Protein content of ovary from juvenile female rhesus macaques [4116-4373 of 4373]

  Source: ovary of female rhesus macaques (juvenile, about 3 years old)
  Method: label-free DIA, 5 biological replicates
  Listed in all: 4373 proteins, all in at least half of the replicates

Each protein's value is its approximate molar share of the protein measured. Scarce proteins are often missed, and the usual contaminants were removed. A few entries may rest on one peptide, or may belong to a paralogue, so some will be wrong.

Gamma-aminobutyric acid receptor-associated protein-like 2 (GABARAPL2): 4.6 ppm, seen in 4 of 5; non-specific serine/threonine protein kinase (DAPK3): 4.6 ppm, seen in 3 of 5; 28S ribosomal protein S34, mitochondrial (MRPS34): 4.6 ppm, seen in 3 of 5; Coiled-coil domain containing 8 (CCDC8): 4.6 ppm, seen in 3 of 5; A0A1D5Q0B6: 4.6 ppm, seen in 3 of 5; F7FF32: 4.6 ppm, seen in 3 of 5; CCR4-NOT transcription complex subunit 11 (CNOT11): 4.6 ppm, seen in 3 of 5; A0A1D5Q5P2: 4.6 ppm, seen in 4 of 5.
Peroxisomal biogenesis factor 19 (DCAF8): 4.5 ppm; Glycosylphosphatidylinositol anchor attachment 1 (GPAA1): 4.5 ppm; A0A1D5QQA0: 4.5 ppm, seen in 3 of 5; BCL2 like 13 (BCL2L13): 4.5 ppm, seen in 4 of 5; RNA 3'-terminal phosphate cyclase-like protein (RCL1): 4.5 ppm, seen in 3 of 5; A0A1D5Q2U9: 4.5 ppm, seen in 4 of 5; Protein O-mannosyl-transferase TMTC3 (TMTC3): 4.5 ppm, seen in 4 of 5; F6SE63: 4.5 ppm, seen in 3 of 5.
Neuroblastoma suppressor of tumorigenicity 1 (NBL1): 4.5 ppm, seen in 3 of 5; F7C5L8: 4.5 ppm, seen in 3 of 5; F7H9G5: 4.4 ppm, seen in 4 of 5; Sp1 transcription factor (SP1): 4.4 ppm, seen in 3 of 5; Proteasome subunit beta (PSMB10): 4.4 ppm, seen in 4 of 5; Neurolysin, mitochondrial (EGK_16541): 4.4 ppm, seen in 4 of 5; serine C-palmitoyltransferase (SPTLC2): 4.4 ppm, seen in 3 of 5; Histone PARylation factor 1 (HPF1): 4.4 ppm, seen in 3 of 5.
TATA-box binding protein associated factor 9b (TAF9B): 4.4 ppm, seen in 4 of 5; Coatomer subunit gamma (COPG2): 4.4 ppm, seen in 3 of 5; Probable E3 ubiquitin-protein ligase HERC4 (HERC4): 4.4 ppm, seen in 3 of 5; Deoxyhypusine hydroxylase (DOHH): 4.4 ppm; A0A1D5RG09: 4.3 ppm; Large ribosomal subunit protein uL14m (MRPL14): 4.3 ppm, seen in 3 of 5; F7HGX9: 4.3 ppm; Pro-cathepsin H (CTSH): 4.3 ppm, seen in 3 of 5.
F7DIK0: 4.2 ppm, seen in 3 of 5; Nibrin (NBN): 4.2 ppm; GH3 domain-containing protein (EGK_08730): 4.2 ppm, seen in 4 of 5; A0A1D5R9R3: 4.2 ppm, seen in 3 of 5; Sphingosine-1-phosphate lyase 1 (SGPL1): 4.2 ppm, seen in 4 of 5; CREB-regulated transcription coactivator 3 (EGK_17836): 4.2 ppm, seen in 3 of 5; Transcriptional repressor CTCF (CTCF): 4.2 ppm, seen in 3 of 5; RUN and FYVE domain containing 3 (RUFY3): 4.2 ppm, seen in 3 of 5.
Endoribonuclease LACTB2 (LACTB2): 4.2 ppm, seen in 3 of 5; Zygote arrest 1 (ZAR1): 4.2 ppm, seen in 3 of 5; Ribosome biogenesis protein BRX1 homolog (BRIX1): 4.2 ppm, seen in 3 of 5; Protein phosphatase 6 regulatory subunit 3 (PPP6R3): 4.2 ppm, seen in 3 of 5; F6RE77: 4.2 ppm, seen in 4 of 5; Receptor-type tyrosine-protein phosphatase kappa (PTPRK): 4.1 ppm, seen in 3 of 5; Phenylalanine--tRNA ligase, mitochondrial (EGK_14438): 4.1 ppm, seen in 3 of 5; Transcription initiation factor TFIID subunit 7 (TAF7): 4.1 ppm, seen in 3 of 5.
Tetraspanin (CD63): 4.1 ppm, seen in 3 of 5; A0A1D5R724: 4.1 ppm, seen in 3 of 5; MAF bZIP transcription factor F (MAFF): 4.1 ppm, seen in 3 of 5; Receptor-type tyrosine-protein phosphatase S (PTPRS): 4.1 ppm, seen in 3 of 5; Bromodomain containing 1 (BRD1): 4.1 ppm; long-chain-fatty-acid--CoA ligase (ACSL3): 4.1 ppm; A0A1D5QGK1: 4.1 ppm, seen in 3 of 5; Neutrophil defensin 2 (P82317): 4.1 ppm, seen in 3 of 5.
A0A1D5QB34: 4.1 ppm, seen in 4 of 5; Sugar phosphate phosphatase (ARMT1): 4.1 ppm, seen in 4 of 5; RNA-binding protein 12B (RBM12B): 4 ppm, seen in 4 of 5; F7ERK5: 4 ppm, seen in 3 of 5; non-specific serine/threonine protein kinase (AKT3): 4 ppm, seen in 3 of 5; GATOR2 complex protein MIOS (MIOS): 4 ppm; N-acylethanolamine-hydrolyzing acid amidase (NAAA): 4 ppm, seen in 3 of 5; Receptor tyrosine kinase like orphan receptor 2 (ROR2): 4 ppm, seen in 3 of 5.
CWF19-like protein 1 (CWF19L1): 4 ppm, seen in 3 of 5; Large ribosomal subunit protein mL44 (MRPL44): 4 ppm, seen in 3 of 5; A0A1D5Q2A0: 3.9 ppm, seen in 3 of 5; A0A1D5R848: 3.9 ppm, seen in 3 of 5; Electrogenic aspartate/glutamate antiporter SLC25A13, mitochondrial (SLC25A13): 3.9 ppm, seen in 3 of 5; Secretory carrier-associated membrane protein (SCAMP1): 3.9 ppm, seen in 3 of 5; Lysophosphatidylcholine acyltransferase 1 (LPCAT1): 3.9 ppm; A0A1D5QVV4: 3.9 ppm, seen in 3 of 5.
Protein sel-1 homolog 3 (SEL1L3): 3.9 ppm, seen in 3 of 5; Aprataxin (APTX): 3.8 ppm, seen in 3 of 5; ATP-binding cassette sub-family B member 10, mitochondrial (EGK_02151): 3.8 ppm; D-beta-hydroxybutyrate dehydrogenase, mitochondrial (BDH1): 3.8 ppm, seen in 4 of 5; Trimethyllysine dioxygenase, mitochondrial (TMLHE): 3.8 ppm, seen in 4 of 5; dipeptidyl-peptidase IV (DPP9): 3.8 ppm, seen in 3 of 5; Phytanoyl-CoA dioxygenase, peroxisomal (PHYH): 3.8 ppm, seen in 3 of 5; Myotubularin-related protein 12 (MTMR12): 3.8 ppm, seen in 3 of 5.
Ladinin-1 (LAD1): 3.8 ppm, seen in 3 of 5; LYR motif containing 1 (LYRM1): 3.8 ppm, seen in 4 of 5; PBX/knotted 1 homeobox 2 (PKNOX2): 3.8 ppm, seen in 3 of 5; Exosome complex component RRP41 (EXOSC4): 3.8 ppm, seen in 4 of 5; Mitochondrial glutathione transporter SLC25A40 (SLC25A40): 3.8 ppm, seen in 3 of 5; Bcl-2-related ovarian killer protein (BOK): 3.8 ppm, seen in 3 of 5; A0A1D5QEF1: 3.8 ppm, seen in 4 of 5; Guanylate cyclase soluble subunit alpha-2 (GUCY1A2): 3.8 ppm, seen in 3 of 5.
Disintegrin and metalloproteinase domain-containing protein 17 (ADAM17): 3.7 ppm, seen in 3 of 5; MORC family CW-type zinc finger 3 (MORC3): 3.7 ppm; E3 ubiquitin-protein ligase RNF170 (RNF170): 3.7 ppm, seen in 3 of 5; E3 ubiquitin-protein ligase HACE1 (HACE1): 3.7 ppm, seen in 3 of 5; Ubiquinol-cytochrome c chaperone domain-containing protein (EGK_02467): 3.7 ppm, seen in 4 of 5; Integrator complex subunit 10 (INTS10): 3.7 ppm, seen in 4 of 5; E3 ubiquitin-protein ligase RNF25 (EGK_04800): 3.7 ppm, seen in 3 of 5; E3 ubiquitin-protein ligase listerin (LTN1): 3.7 ppm, seen in 3 of 5.
Phosphatidylcholine-sterol acyltransferase (LCAT): 3.7 ppm, seen in 3 of 5; L-fucose kinase (FCSK): 3.7 ppm, seen in 4 of 5; A0A1D5QGZ9: 3.6 ppm, seen in 3 of 5; Integrator complex subunit 6 (INTS6): 3.6 ppm, seen in 4 of 5; Pleckstrin homology domain containing A2 (PLEKHA2): 3.6 ppm, seen in 4 of 5; Engulfment and cell motility 2 (ELMO2): 3.6 ppm, seen in 3 of 5; Inositol-1-monophosphatase (IMPA2): 3.6 ppm, seen in 3 of 5; Protein FAM114A2 (FAM114A2): 3.6 ppm, seen in 3 of 5.
Telomeric repeat-binding factor 2 (TERF2): 3.6 ppm, seen in 3 of 5; Cytoplasmic linker associated protein 1 (CLASP1): 3.6 ppm, seen in 3 of 5; Ras-related protein Rab-13 (RAB13): 3.6 ppm, seen in 3 of 5; Tryptophan--tRNA ligase, mitochondrial (WARS2): 3.5 ppm, seen in 3 of 5; Mitochondrial disaggregase (CLPB): 3.5 ppm, seen in 3 of 5; Rho GTPase-activating protein SYDE1 (SYDE1): 3.5 ppm; Tyrosine--tRNA ligase (EGK_03515): 3.5 ppm, seen in 3 of 5; Nuclear receptor corepressor 2 (NCOR2): 3.5 ppm, seen in 3 of 5.
BRCA1 associated ATM activator 1 (BRAT1): 3.5 ppm, seen in 3 of 5; Heat shock 70 kDa protein 13 (HSPA13): 3.5 ppm, seen in 3 of 5; Octanoyl-[acyl-carrier-protein]:protein N-octanoyltransferase LIPT2, mitochondrial (LIPT2): 3.4 ppm, seen in 3 of 5; Carboxypeptidase (SCPEP1): 3.4 ppm, seen in 3 of 5; Zinc finger MYND-type containing 8 (ZMYND8): 3.4 ppm, seen in 3 of 5; Rho GTPase-activating protein 35 (ARHGAP35): 3.4 ppm, seen in 4 of 5; SET binding factor 1 (SBF1): 3.3 ppm, seen in 3 of 5; A0A1D5RJ35: 3.3 ppm, seen in 3 of 5.
Chromodomain helicase DNA binding protein 2 (CHD2): 3.3 ppm, seen in 3 of 5; A0A1D5Q736: 3.3 ppm, seen in 3 of 5; BAG family molecular chaperone regulator 5 (BAG5): 3.3 ppm, seen in 3 of 5; LIM domain-containing protein 1 (LIMD1): 3.3 ppm, seen in 3 of 5; FMR1 autosomal homolog 2 (FXR2): 3.3 ppm, seen in 3 of 5; A0A1D5QP03: 3.3 ppm, seen in 3 of 5; Rho guanine nucleotide exchange factor 17 (ARHGEF17): 3.3 ppm, seen in 3 of 5; Paracingulin (EGK_17525): 3.3 ppm, seen in 4 of 5.
Bystin like (BYSL): 3.2 ppm, seen in 3 of 5; Ephrin type-A receptor 1 (EGK_14278): 3.2 ppm, seen in 3 of 5; ATP-dependent RNA helicase DHX29 (DHX29): 3.2 ppm; Polyamine-modulated factor 1 isoform 2 (PMF1): 3.2 ppm, seen in 3 of 5; Probable ATP-dependent RNA helicase DDX41 (DDX41): 3.2 ppm, seen in 3 of 5; A0A1D5QRF2: 3.2 ppm, seen in 3 of 5; Nucleoporin NUP188 (NUP188): 3.2 ppm, seen in 4 of 5; A0A1D5QEG2: 3.2 ppm, seen in 3 of 5.
Sec1 family domain containing 2 (SCFD2): 3.1 ppm; Peroxidasin (PXDN): 3.1 ppm, seen in 3 of 5; A0A1D5RCP6: 3.1 ppm, seen in 3 of 5; A0A1D5QGJ6: 3.1 ppm, seen in 3 of 5; Spermatogenesis-defective protein 39 homolog (VIPAS39): 3.1 ppm; A0A1D5QIQ3: 3.1 ppm, seen in 3 of 5; small monomeric GTPase (RAB27A): 3.1 ppm, seen in 3 of 5; Replication factor C subunit 1 (RFC1): 3 ppm.
Sulfate transporter (SLC26A2): 3 ppm, seen in 3 of 5; CRK SH3-binding GNRP (RAPGEF1): 3 ppm, seen in 3 of 5; Zinc finger CCHC-type containing 3 (ZCCHC3): 3 ppm, seen in 4 of 5; Coiled-coil and C2 domain-containing protein 1B (CC2D1B): 3 ppm, seen in 3 of 5; rRNA adenine N(6)-methyltransferase (DIMT1): 3 ppm, seen in 3 of 5; Tubulin polymerization-promoting protein (TPPP): 3 ppm, seen in 3 of 5; F6ZWC6: 2.9 ppm, seen in 3 of 5; Sedoheptulokinase (SHPK): 2.9 ppm, seen in 3 of 5.
Thrombospondin type-1 domain-containing protein 7A (THSD7A): 2.9 ppm, seen in 3 of 5; Snf2 related CREBBP activator protein (SRCAP): 2.9 ppm, seen in 3 of 5; phosphatidylinositol-3,5-bisphosphate 3-phosphatase (MTMR1): 2.9 ppm, seen in 4 of 5; Lipid droplet-associated hydrolase (LDAH): 2.9 ppm, seen in 3 of 5; Thyroid hormone receptor interactor 11 (TRIP11): 2.9 ppm, seen in 3 of 5; Trafficking protein particle complex subunit 6B (TRAPPC6B): 2.9 ppm, seen in 3 of 5; Glutamate receptor (GRIN2A): 2.8 ppm, seen in 3 of 5; Clustered mitochondria protein homolog (CLUH): 2.8 ppm, seen in 3 of 5.
A-kinase anchoring protein 9 (AKAP9): 2.8 ppm, seen in 3 of 5; A0A1D5Q4E0: 2.8 ppm, seen in 4 of 5; Caspase-1 (EGK_06841): 2.8 ppm, seen in 3 of 5; Matrix AAA peptidase interacting protein 1 (MAIP1): 2.8 ppm, seen in 3 of 5; A0A1D5Q3B4: 2.8 ppm, seen in 3 of 5; Opioid growth factor receptor (OGFR): 2.8 ppm, seen in 4 of 5; THO complex subunit 3 (THOC3): 2.8 ppm, seen in 3 of 5; 5'-3' exoribonuclease 1 (XRN1): 2.8 ppm, seen in 4 of 5.
Rho GTPase-activating protein 32 (ARHGAP32): 2.8 ppm, seen in 3 of 5; Calcyphosin (CAPS): 2.7 ppm, seen in 3 of 5; Zinc finger CCCH-type containing, antiviral 1 like (ZC3HAV1L): 2.7 ppm, seen in 3 of 5; Activating signal cointegrator 1 complex subunit 3 (ASCC3): 2.7 ppm, seen in 3 of 5; Mitochondrial ribosomal protein S22 (MRPS22): 2.7 ppm, seen in 3 of 5; Quinone oxidoreductase PIG3 isoform 1 (TP53I3): 2.7 ppm, seen in 4 of 5; GDP-fucose protein O-fucosyltransferase (FUT11): 2.6 ppm, seen in 3 of 5; (E3-independent) E2 ubiquitin-conjugating enzyme (UBE2O): 2.6 ppm, seen in 3 of 5.
Caskin-2 (EGK_08979): 2.6 ppm, seen in 3 of 5; Phospholipase (PLD2): 2.6 ppm, seen in 3 of 5; UTP20 small subunit processome component (UTP20): 2.6 ppm, seen in 4 of 5; Mesoderm induction early response protein 1 (MIER1): 2.6 ppm, seen in 3 of 5; WD repeat and HMG-box DNA-binding protein 1 (WDHD1): 2.6 ppm, seen in 3 of 5; WAP four-disulfide core domain protein 2 (WFDC2): 2.6 ppm, seen in 4 of 5; Cilia- and flagella-associated protein 36 (CFAP36): 2.6 ppm, seen in 3 of 5; F7GKC7: 2.6 ppm, seen in 3 of 5.
Mitochondrial import receptor subunit TOM34 (TOMM34): 2.5 ppm, seen in 3 of 5; Importin 8 (IPO8): 2.5 ppm, seen in 3 of 5; Matrix remodeling-associated protein 8 (MXRA8): 2.5 ppm, seen in 3 of 5; Bromodomain and PHD finger containing 1 (BRPF1): 2.5 ppm, seen in 3 of 5; Integrin alpha-2 (ITGA2): 2.5 ppm, seen in 3 of 5; Upstream-binding protein 1 (UBP1): 2.4 ppm, seen in 3 of 5; Thioredoxin, mitochondrial (TXN2): 2.4 ppm, seen in 3 of 5; Cathepsin K (CTSS): 2.4 ppm, seen in 3 of 5.
ATP-dependent DNA/RNA helicase DHX36 (DHX36): 2.4 ppm, seen in 3 of 5; Interferon-induced protein 44 (IFI44): 2.3 ppm, seen in 3 of 5; Pumilio homolog 3 (PUM3): 2.3 ppm, seen in 3 of 5; Zinc finger C2HC domain-containing protein 1A (ZC2HC1A): 2.3 ppm, seen in 3 of 5; NADP-retinol dehydrogenase (RDH11): 2.3 ppm, seen in 3 of 5; PH-interacting protein (PHIP): 2.3 ppm, seen in 3 of 5; non-specific serine/threonine protein kinase (SRPK2): 2.3 ppm, seen in 3 of 5; 2-(3-amino-3-carboxypropyl)histidine synthase subunit 1 (DPH1): 2.3 ppm, seen in 4 of 5.
PHD finger protein 1 (PHF1): 2.2 ppm, seen in 3 of 5; F6T840: 2.2 ppm, seen in 3 of 5; Arachidonate--CoA ligase (SLC27A4): 2.2 ppm, seen in 3 of 5; F7H529: 2.2 ppm, seen in 3 of 5; Tyrosine-protein phosphatase non-receptor type 12 (PTPN12): 2.2 ppm, seen in 3 of 5; Exostosin-like 2 (EXTL2): 2.2 ppm, seen in 3 of 5; E2 ubiquitin-conjugating enzyme (UBE2R2): 2.2 ppm, seen in 4 of 5; Solute carrier family 4 member 1 adaptor protein (SLC4A1AP): 2.2 ppm, seen in 3 of 5.
Alpha-L-fucosidase (FUCA2): 2.2 ppm, seen in 3 of 5; E3 ubiquitin-protein ligase UHRF (UHRF2): 2.1 ppm, seen in 3 of 5; Protein THEM6 (C8orf55): 2.1 ppm, seen in 3 of 5; Ubiquitin carboxyl-terminal hydrolase 19 (USP19): 2.1 ppm, seen in 3 of 5; Serine/threonine-protein phosphatase 4 regulatory subunit 1 (EGK_09527): 2.1 ppm, seen in 3 of 5; Ephrin-A1 (EFNA1): 2.1 ppm, seen in 3 of 5; Golgin subfamily A member 5 (GOLGA5): 2 ppm, seen in 3 of 5; Alpha-1,6-mannosyl-glycoprotein 2-beta-N-acetylglucosaminyltransferase (MGAT2): 2 ppm, seen in 3 of 5.
F6XBW2: 2 ppm, seen in 3 of 5; Family with sequence similarity 184 member A (FAM184A): 2 ppm, seen in 3 of 5; Disco interacting B (DIP2B): 2 ppm, seen in 3 of 5; glucosylceramide beta-1,4-galactosyltransferase (B4GALT5): 1.9 ppm, seen in 4 of 5; E3 ubiquitin-protein ligase PDZRN3 (PDZRN3): 1.9 ppm, seen in 3 of 5; Tenascin (EGK_07387): 1.9 ppm, seen in 3 of 5; Myeloid differentiation primary response protein MyD88 (MYD88): 1.9 ppm, seen in 3 of 5; A0A1D5R2V6: 1.8 ppm, seen in 3 of 5.
A0A1D5QXW7: 1.8 ppm, seen in 3 of 5; A0A1D5QLD3: 1.8 ppm, seen in 3 of 5; Serine/threonine-protein kinase 3 (STK3): 1.7 ppm, seen in 3 of 5; Myelin expression factor 2 (MYEF2): 1.7 ppm, seen in 3 of 5; A0A1D5Q460: 1.7 ppm, seen in 3 of 5; Capping protein regulator and myosin 1 linker 1 (CARMIL1): 1.7 ppm, seen in 3 of 5; Protein diaphanous homolog 1 (DIAPH1): 1.6 ppm, seen in 3 of 5; A0A1D5QLW6: 1.6 ppm, seen in 3 of 5.
Mitochondrial carrier triple repeat protein 1 (SLC25A51): 1.6 ppm, seen in 4 of 5; Golgi-specific brefeldin A-resistance guanine nucleotide exchange factor 1 (GBF1): 1.6 ppm, seen in 3 of 5; Inhibitor of nuclear factor kappa B kinase subunit beta (IKBKB): 1.6 ppm, seen in 3 of 5; F7C5P6: 1.6 ppm, seen in 3 of 5; Nonsense-mediated mRNA decay factor (SMG5): 1.5 ppm, seen in 3 of 5; Rab GTPase-activating protein 1-like (RABGAP1L): 1.5 ppm, seen in 4 of 5; A0A1D5QFK3: 1.5 ppm, seen in 3 of 5; A0A1D5QWJ8: 1.5 ppm, seen in 3 of 5.
DEAH-box helicase 37 (DHX37): 1.5 ppm, seen in 3 of 5; MAD2L1 binding protein (MAD2L1BP): 1.4 ppm, seen in 3 of 5; Synapse-associated protein 1 (SYAP1): 1.4 ppm, seen in 3 of 5; Conserved oligomeric Golgi complex subunit 1 (COG1): 1.3 ppm, seen in 3 of 5; A0A1D5RET4: 1.3 ppm, seen in 3 of 5; non-specific serine/threonine protein kinase (TRIO): 1.3 ppm, seen in 3 of 5; Vitamin K-dependent protein C (EGK_05773): 1.2 ppm, seen in 3 of 5; A0A1D5RAY5: 1.2 ppm, seen in 3 of 5.
Origin recognition complex subunit 4 (EGK_04409): 1.2 ppm, seen in 3 of 5; A0A1D5QV99: 1.2 ppm, seen in 3 of 5; Serine/threonine-protein kinase SMG1 (SMG1): 1.2 ppm, seen in 3 of 5; nucleoside diphosphate phosphatase (ENTPD5): 1 ppm, seen in 3 of 5; Ankyrin repeat domain-containing protein 13A (ANKRD13A): 0.89 ppm, seen in 3 of 5; RNA-binding protein 28 (RBM28): 0.87 ppm, seen in 3 of 5; Centromere/kinetochore protein zw10 homolog (ZW10): 0.84 ppm, seen in 3 of 5; DNA/RNA-binding protein KIN17 (KIN): 0.82 ppm, seen in 3 of 5.
A0A1D5QEL7: 0.81 ppm, seen in 3 of 5; Tetratricopeptide repeat protein 28 (TTC28): 0.59 ppm, seen in 3 of 5.